Title: N-Acetylalliin

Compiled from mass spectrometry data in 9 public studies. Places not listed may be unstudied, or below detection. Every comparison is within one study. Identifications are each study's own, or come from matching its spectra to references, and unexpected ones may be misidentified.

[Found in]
blood plasma (Homo sapiens) [8 studies]
urine (Homo sapiens) [2 studies]

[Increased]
saline placebo infusion 71 h vs before infusion, in blood plasma of healthy adults with overweight or obesity: 5.8× (n=10)
4-day vegetarian diet vs habitual omnivorous diet, in blood plasma of healthy omnivorous adult women: 7× (n=35)
4-day vegetarian diet vs habitual omnivorous diet, in urine of healthy omnivorous adult women: 6.5× (n=35)

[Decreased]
obesity without neuropathy vs lean controls, in blood plasma of obese adults vs blood plasma of lean adults without neuropathy: 2.1× (n=43)
melioidosis vs culture-negative suspected infection, in blood plasma of adult patients hospitalized with suspected infection and control participants: 2.5× (n=22)